## Pseudomonas aeruginosa PA3828 (Lipopolysaccharide export system permease protein LptF)

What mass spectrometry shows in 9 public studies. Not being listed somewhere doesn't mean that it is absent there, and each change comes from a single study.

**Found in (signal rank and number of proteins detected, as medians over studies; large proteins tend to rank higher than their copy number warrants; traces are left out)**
cultured cells (Pseudomonas aeruginosa with Pseudomonas phage WCHPA-P1)  rank 450 of 3400 (1 study)
cultured cells (Pseudomonas aeruginosa with Pseudomonas phage phiKZ)  rank 1000 of 3000 (2 studies, 820 to 1200)
cultured cells  rank 1500 of 3300 (7 studies, 790 to 2000)
intracellular in epithelial cells (Pseudomonas aeruginosa with Homo sapiens)  rank 2200 of 4200 (1 study)

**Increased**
carbenicillin (4 h) vs untreated 4 h control [Pseudomonas aeruginosa clinical isolate LESB58 grown in cation-adjusted Mueller-Hinton broth]: 2.8-fold (n=4)